Ig heavy chain V region 36-65 (P01747) in Mus musculus

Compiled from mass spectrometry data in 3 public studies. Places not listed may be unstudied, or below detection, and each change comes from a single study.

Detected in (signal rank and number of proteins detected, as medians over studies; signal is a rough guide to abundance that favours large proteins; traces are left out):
visceral adipose tissue  #3800 of 8700 (1 study)
subcutaneous adipose tissue  #4000 of 8700 (1 study)
brown adipose tissue  #4200 of 7900 (1 study)

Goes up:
bleomycin (21 days) vs PBS, in wild type — lung of adult C57BL/6J mice — 2.1× (n=3)

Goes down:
anti-IgM + anti-CD40 + IL-4 (40 h) vs naive — B cells purified from lymph nodes of adult C57BL/6 mice — 2.6× (n=3)
anti-IgM + IL-4 (40 h) vs naive — B cells purified from lymph nodes of adult C57BL/6 mice — 2.6× (n=3)